Gallus gallus APTX – Aprataxin

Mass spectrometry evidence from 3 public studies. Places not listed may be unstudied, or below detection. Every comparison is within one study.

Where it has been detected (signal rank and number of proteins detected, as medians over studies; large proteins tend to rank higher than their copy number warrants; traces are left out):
- bursa of Fabricius (Gallus gallus with Reticuloendotheliosis virus): #2400 of 5600 (1 study)
- DT40 cells: #3600 of 6100 (1 study)

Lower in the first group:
- chondrogenic micromass cultures from chicken embryonic limb bud chondroprogenitor cells | day 6 vs day 1 of chondrogenic culture | 1.7x (n=3)